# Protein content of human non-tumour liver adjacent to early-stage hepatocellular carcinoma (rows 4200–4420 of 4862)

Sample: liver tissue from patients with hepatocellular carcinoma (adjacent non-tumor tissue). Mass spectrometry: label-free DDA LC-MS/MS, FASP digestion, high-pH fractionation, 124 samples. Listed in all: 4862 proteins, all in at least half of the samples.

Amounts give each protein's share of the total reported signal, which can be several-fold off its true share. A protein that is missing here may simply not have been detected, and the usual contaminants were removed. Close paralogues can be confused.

rank	gene	name	amount (ppm)	detected in
4200	SMARCD2	SWI/SNF-related matrix-associated actin-dependent regulator of chromatin subfamily D member 2	1.1	90/124
4201	SLC25A17	Peroxisomal membrane protein PMP34	1.1	89/124
4202	TBC1D8B	TBC1 domain family member 8B	1.1	91/124
4203	GRSF1	G-rich sequence factor 1	1.1	92/124
4204	YIPF4	Protein YIPF4	1.1	68/124
4205	ACBD4	Acyl-CoA-binding domain-containing protein 4	1.1	83/124
4206	PFKFB2	6-phosphofructo-2-kinase/fructose-2,6-bisphosphatase 2	1.1	66/124
4207	COX11	Cytochrome c oxidase assembly protein COX11, mitochondrial	1.1	85/124
4208	RASIP1	Ras-interacting protein 1	1.1	96/124
4209	BCAS3	BCAS3 microtubule associated cell migration factor	1.1	93/124
4210	EPM2AIP1	EPM2A-interacting protein 1	1.1	76/124
4211	PLEKHA5	Pleckstrin homology domain-containing family A member 5	1.1	87/124
4212	MACROH2A2	Core histone macro-H2A.2	1.1	64/124
4213	ARMC8	Armadillo repeat-containing protein 8	1.1	93/124
4214	MGAT2	Alpha-1,6-mannosyl-glycoprotein 2-beta-N-acetylglucosaminyltransferase	1.1	100/124
4215	ECSIT	Evolutionarily conserved signaling intermediate in Toll pathway, mitochondrial	1.1	87/124
4216	RANBP6	Ran-binding protein 6	1.1	83/124
4217	COLEC11	Collectin-11	1.1	78/124
4218	ANKHD1	Ankyrin repeat and KH domain-containing protein 1	1.1	92/124
4219	PRP4K	Serine/threonine-protein kinase PRP4 homolog	1.1	85/124
4220	PTEN	Phosphatidylinositol 3,4,5-trisphosphate 3-phosphatase and dual-specificity protein phosphatase PTEN	1	94/124
4221	HLA-DMA	HLA class II histocompatibility antigen, DM alpha chain	1	88/124
4222	ANKS1A	Ankyrin repeat and SAM domain-containing protein 1A	1	99/124
4223	UBAC1	Ubiquitin-associated domain-containing protein 1	1	89/124
4224	IGBP1	Immunoglobulin-binding protein 1	1	92/124
4225	UQCC2	Ubiquinol-cytochrome c reductase complex assembly factor 2	1	93/124
4226	FBXO3	F-box only protein 3	1	106/124
4227	UBR3	E3 ubiquitin-protein ligase UBR3	1	96/124
4228	MRPL53	Large ribosomal subunit protein mL53	1	92/124
4229	SPRYD7	SPRY domain-containing protein 7	1	98/124
4230	HMGN4	High mobility group nucleosome-binding domain-containing protein 4	1	64/124
4231	FGL2	Fibroleukin	1	101/124
4232	BLOC1S1	Biogenesis of lysosome-related organelles complex 1 subunit 1	1	82/124
4233	TMX3	Protein disulfide-isomerase TMX3	1	83/124
4234	SLC35F6	Solute carrier family 35 member F6	1	78/124
4235	NUP43	Nucleoporin Nup43	1	90/124
4236	DDX21	Nucleolar RNA helicase 2	1	89/124
4237	SVIL	Supervillin	1	95/124
4238	MCAM	Cell surface glycoprotein MUC18	1	81/124
4239	ABCF2	ATP-binding cassette sub-family F member 2	1	90/124
4240	PSTPIP2	Proline-serine-threonine phosphatase-interacting protein 2	1	81/124
4241	TIMM23/TIMM23B	Mitochondrial import inner membrane translocase subunit Tim23	1	64/124
4242	HDDC2	5'-deoxynucleotidase HDDC2	1	94/124
4243	TAX1BP3	Tax1-binding protein 3	1	76/124
4244	MOSPD2	Motile sperm domain-containing protein 2	1	81/124
4245	GOLGA7	Golgin subfamily A member 7	1	80/124
4246	RNMT	mRNA cap guanine-N(7) methyltransferase	1	87/124
4247	GSK3A	Glycogen synthase kinase-3 alpha	1	88/124
4248	DDX39A	ATP-dependent RNA helicase DDX39A	1	79/124
4249	TRIP4	Activating signal cointegrator 1	1	94/124
4250	CD40	Tumor necrosis factor receptor superfamily member 5	1	91/124
4251	SMNDC1	Survival of motor neuron-related-splicing factor 30	1	86/124
4252	NUP35	Nucleoporin NUP35	1	87/124
4253	NEDD4L	E3 ubiquitin-protein ligase NEDD4-like	1	85/124
4254	CRBN	Protein cereblon	1	89/124
4255	PXDN	Peroxidasin homolog	1	89/124
4256	MYORG	Myogenesis-regulating glycosidase	1	74/124
4257	PARVB	Beta-parvin	1	87/124
4258	SHOC2	Leucine-rich repeat protein SHOC-2	0.99	84/124
4259	PHF5A	PHD finger-like domain-containing protein 5A	0.99	100/124
4260	CNNM3	Metal transporter CNNM3	0.99	106/124
4261	GPN1	GPN-loop GTPase 1	0.99	82/124
4262	PVR	Poliovirus receptor	0.99	69/124
4263	TDRKH	Tudor and KH domain-containing protein	0.99	91/124
4264	SERPINA10	Protein Z-dependent protease inhibitor	0.99	84/124
4265	ARHGAP4	Rho GTPase-activating protein 4	0.99	79/124
4266	ENTPD8	Ectonucleoside triphosphate diphosphohydrolase 8	0.98	76/124
4267	LILRB1	Leukocyte immunoglobulin-like receptor subfamily B member 1	0.98	74/124
4268	AHCYL2	Adenosylhomocysteinase 3	0.98	96/124
4269	GATC	Glutamyl-tRNA(Gln) amidotransferase subunit C, mitochondrial	0.98	84/124
4270	DCAF7	DDB1- and CUL4-associated factor 7	0.98	83/124
4271	EXOSC6	Exosome complex component MTR3	0.98	85/124
4272	LSM14A	Protein LSM14 homolog A	0.97	83/124
4273	TERF2IP	Telomeric repeat-binding factor 2-interacting protein 1	0.97	90/124
4274	TSC22D2	TSC22 domain family protein 2	0.97	70/124
4275	CPN1	Carboxypeptidase N catalytic chain	0.97	88/124
4276	PANK1	Pantothenate kinase 1	0.97	81/124
4277	LYRM7	Complex III assembly factor LYRM7	0.97	85/124
4278	SNX8	Sorting nexin-8	0.96	99/124
4279	CLRN3	Clarin-3	0.96	65/124
4280	RTN2	Reticulon-2	0.96	80/124
4281	ZC3HC1	Zinc finger C3HC-type protein 1	0.96	95/124
4282	ZC3H4	Zinc finger CCCH domain-containing protein 4	0.96	78/124
4283	SIL1	Nucleotide exchange factor SIL1	0.95	79/124
4284	SLC4A1AP	Kanadaptin	0.95	97/124
4285	NOLC1	Nucleolar and coiled-body phosphoprotein 1	0.94	94/124
4286	AGA	N(4)-(beta-N-acetylglucosaminyl)-L-asparaginase	0.94	71/124
4287	CD180	CD180 antigen	0.94	94/124
4288	PLCG1	1-phosphatidylinositol 4,5-bisphosphate phosphodiesterase gamma-1	0.94	85/124
4289	MICALL2	MICAL-like protein 2	0.94	93/124
4290	TMEM165	Putative divalent cation/proton antiporter TMEM165	0.94	70/124
4291	GPC4	Glypican-4	0.94	81/124
4292	FBXL8	F-box/LRR-repeat protein 8	0.94	91/124
4293	GBP5	Guanylate-binding protein 5	0.94	74/124
4294	SYTL4	Synaptotagmin-like protein 4	0.94	84/124
4295	GALNT1	Polypeptide N-acetylgalactosaminyltransferase 1	0.93	90/124
4296	RNF40	E3 ubiquitin-protein ligase BRE1B	0.93	72/124
4297	PPP1R12C	Protein phosphatase 1 regulatory subunit 12C	0.93	91/124
4298	MRPL16	Large ribosomal subunit protein uL16m	0.93	78/124
4299	NFKB2	Nuclear factor NF-kappa-B p100 subunit	0.93	80/124
4300	USP8	Ubiquitin carboxyl-terminal hydrolase 8	0.93	82/124
4301	VIPAS39	Spermatogenesis-defective protein 39 homolog	0.92	88/124
4302	ITPK1	Inositol-tetrakisphosphate 1-kinase	0.92	76/124
4303	TRAPPC12	Trafficking protein particle complex subunit 12	0.92	87/124
4304	YY1	Transcriptional repressor protein YY1	0.92	87/124
4305	MRPL38	Large ribosomal subunit protein mL38	0.92	79/124
4306	SRPK2	SRSF protein kinase 2	0.92	99/124
4307	ZFYVE21	Zinc finger FYVE domain-containing protein 21	0.92	67/124
4308	MRPL27	Large ribosomal subunit protein bL27m	0.92	88/124
4309	NDUFAF5	Arginine-hydroxylase NDUFAF5, mitochondrial	0.92	85/124
4310	SMARCA2	SWI/SNF-related matrix-associated actin-dependent regulator of chromatin subfamily A member 2	0.92	83/124
4311	PGM2L1	Glucose 1,6-bisphosphate synthase	0.91	99/124
4312	KBTBD11	Kelch repeat and BTB domain-containing protein 11	0.91	86/124
4313	IGLC7	Immunoglobulin lambda constant 7	0.91	79/124
4314	CFP	Properdin	0.91	87/124
4315	UBFD1	Ubiquitin domain-containing protein UBFD1	0.91	71/124
4316	KCMF1	E3 ubiquitin-protein ligase KCMF1	0.91	80/124
4317	DOCK4	Dedicator of cytokinesis protein 4	0.91	101/124
4318	TRIM26	Tripartite motif-containing protein 26	0.91	82/124
4319	NID2	Nidogen-2	0.9	68/124
4320	EXOSC8	Exosome complex component RRP43	0.9	83/124
4321	TRIP10	Cdc42-interacting protein 4	0.9	79/124
4322	F10	Coagulation factor X	0.9	79/124
4323	SLC44A2	Choline transporter-like protein 2	0.9	63/124
4324	ERICH5	Glutamate-rich protein 5	0.9	71/124
4325	TMEM179B	Transmembrane protein 179B	0.9	73/124
4326	GOLM1	Golgi membrane protein 1	0.9	74/124
4327	WARS2	Tryptophan--tRNA ligase, mitochondrial	0.9	78/124
4328	GATB	Glutamyl-tRNA(Gln) amidotransferase subunit B, mitochondrial	0.9	82/124
4329	FXR2	RNA-binding protein FXR2	0.9	94/124
4330	PCID2	PCI domain-containing protein 2	0.89	84/124
4331	ACSS1	Acetyl-coenzyme A synthetase 2-like, mitochondrial	0.89	81/124
4332	RINT1	RAD50-interacting protein 1	0.88	80/124
4333	AMDHD2	N-acetylglucosamine-6-phosphate deacetylase	0.88	79/124
4334	CAMSAP3	Calmodulin-regulated spectrin-associated protein 3	0.88	91/124
4335	BCL2L1	Bcl-2-like protein 1	0.88	77/124
4336	IGHV3-33	Immunoglobulin heavy variable 3-33	0.88	66/124
4337	GLMN	Glomulin	0.88	96/124
4338	ITM2B	Integral membrane protein 2B	0.88	81/124
4339	LRCH4	Leucine-rich repeat and calponin homology domain-containing protein 4	0.87	76/124
4340	SLC1A4	Neutral amino acid transporter A	0.87	98/124
4341	STRIP1	Striatin-interacting protein 1	0.87	89/124
4342	HLA-E	HLA class I histocompatibility antigen, alpha chain E	0.87	78/124
4343	UBQLN4	Ubiquilin-4	0.87	82/124
4344	LYAR	Cell growth-regulating nucleolar protein	0.87	78/124
4345	CD300A	CMRF35-like molecule 8	0.86	81/124
4346	ARHGEF2	Rho guanine nucleotide exchange factor 2	0.86	87/124
4347	INTS3	Integrator complex subunit 3	0.86	94/124
4348	CDK6	Cyclin-dependent kinase 6	0.86	88/124
4349	IRAK4	Interleukin-1 receptor-associated kinase 4	0.86	101/124
4350	ANGPTL6	Angiopoietin-related protein 6	0.86	90/124
4351	SGCD	Delta-sarcoglycan	0.86	65/124
4352	BLTP3B	Bridge-like lipid transfer protein family member 3B	0.85	98/124
4353	SIGLEC9	Sialic acid-binding Ig-like lectin 9	0.85	85/124
4354	PIGT	GPI-anchor transamidase component PIGT	0.85	81/124
4355	HLA-DPB1	HLA class II histocompatibility antigen, DP beta 1 chain	0.85	64/124
4356	CDK11A	Cyclin-dependent kinase 11A	0.85	81/124
4357	PXMP4	Peroxisomal membrane protein 4	0.85	87/124
4358	AHSP	Alpha-hemoglobin-stabilizing protein	0.85	67/124
4359	LAMB1	Laminin subunit beta-1	0.85	75/124
4360	CPSF3	Cleavage and polyadenylation specificity factor subunit 3	0.85	82/124
4361	BORCS6	BLOC-1-related complex subunit 6	0.84	89/124
4362	CSNK1A1	Casein kinase I isoform alpha	0.84	87/124
4363	POLR1C	DNA-directed RNA polymerases I and III subunit RPAC1	0.84	90/124
4364	TNFAIP8L1	Tumor necrosis factor alpha-induced protein 8-like protein 1	0.84	84/124
4365	PISD	Phosphatidylserine decarboxylase proenzyme, mitochondrial	0.83	97/124
4366	RNF31	E3 ubiquitin-protein ligase RNF31	0.83	89/124
4367	MAPKAPK2	MAP kinase-activated protein kinase 2	0.83	77/124
4368	ZNF787	Zinc finger protein 787	0.83	83/124
4369	TCAF1	TRPM8 channel-associated factor 1	0.83	82/124
4370	NGEF	Ephexin-1	0.83	86/124
4371	RING1	E3 ubiquitin-protein ligase RING1	0.83	74/124
4372	ATG2A	Autophagy-related protein 2 homolog A	0.83	89/124
4373	SMAD2	Mothers against decapentaplegic homolog 2	0.83	90/124
4374	WWP1	NEDD4-like E3 ubiquitin-protein ligase WWP1	0.83	96/124
4375	PROCR	Endothelial protein C receptor	0.82	82/124
4376	CETN2	Centrin-2	0.82	79/124
4377	RBSN	Rabenosyn-5	0.82	90/124
4378	EIF4E2	Eukaryotic translation initiation factor 4E type 2	0.82	79/124
4379	NOP2	28S rRNA (cytosine(4447)-C(5))-methyltransferase	0.82	71/124
4380	MAN1B1	Endoplasmic reticulum mannosyl-oligosaccharide 1,2-alpha-mannosidase	0.82	107/124
4381	RABAC1	Prenylated Rab acceptor protein 1	0.82	74/124
4382	FNBP1L	Formin-binding protein 1-like	0.82	89/124
4383	ST7	Suppressor of tumorigenicity 7 protein	0.81	97/124
4384	CBFB	Core-binding factor subunit beta	0.81	84/124
4385	WBP11	WW domain-binding protein 11	0.81	87/124
4386	RTF1	RNA polymerase-associated protein RTF1 homolog	0.81	90/124
4387	RPIA	Ribose-5-phosphate isomerase	0.81	67/124
4388	SMIM1	Small integral membrane protein 1	0.81	75/124
4389	SERINC1	Serine incorporator 1	0.81	90/124
4390	DDX18	ATP-dependent RNA helicase DDX18	0.81	77/124
4391	PPP1R9B	Neurabin-2	0.81	73/124
4392	PDP1	[Pyruvate dehydrogenase [acetyl-transferring]]-phosphatase 1, mitochondrial	0.81	93/124
4393	MSI2	RNA-binding protein Musashi homolog 2	0.8	72/124
4394	DHX38	Pre-mRNA-splicing factor ATP-dependent RNA helicase PRP16	0.8	90/124
4395	UBE4B	Ubiquitin conjugation factor E4 B	0.8	85/124
4396	SMIM12	Small integral membrane protein 12	0.8	66/124
4397	PDLIM3	PDZ and LIM domain protein 3	0.8	77/124
4398	CBX5	Chromobox protein homolog 5	0.8	75/124
4399	ANKRD13A	Ankyrin repeat domain-containing protein 13A	0.8	86/124
4400	BCAS2	Pre-mRNA-splicing factor SPF27	0.79	65/124
4401	FIP1L1	Pre-mRNA 3'-end-processing factor FIP1	0.79	71/124
4402	ABCD4	Lysosomal cobalamin transporter ABCD4	0.79	79/124
4403	PCM1	Pericentriolar material 1 protein	0.79	88/124
4404	PEX10	Peroxisome biogenesis factor 10	0.79	79/124
4405	CHLSN	Protein cholesin	0.79	79/124
4406	SLC46A1	Proton-coupled folate transporter	0.79	82/124
4407	PARP12	Protein mono-ADP-ribosyltransferase PARP12	0.78	80/124
4408	CDC73	Parafibromin	0.78	97/124
4409	PTPRA	Receptor-type tyrosine-protein phosphatase alpha	0.78	88/124
4410	GTF2F1	General transcription factor IIF subunit 1	0.78	87/124
4411	ATM	Serine-protein kinase ATM	0.78	88/124
4412	PLEKHF1	Pleckstrin homology domain-containing family F member 1	0.78	70/124
4413	INHBC	Inhibin beta C chain	0.78	84/124
4414	SMAD5	Mothers against decapentaplegic homolog 5	0.78	75/124
4415	MYO9B	Unconventional myosin-IXb	0.78	75/124
4416	RAB2B	Ras-related protein Rab-2B	0.78	90/124
4417	SPAG7	Sperm-associated antigen 7	0.77	87/124
4418	EDEM3	ER degradation-enhancing alpha-mannosidase-like protein 3	0.77	84/124
4419	CNTFR	Ciliary neurotrophic factor receptor subunit alpha	0.77	67/124
4420	PPIH	Peptidyl-prolyl cis-trans isomerase H	0.77	89/124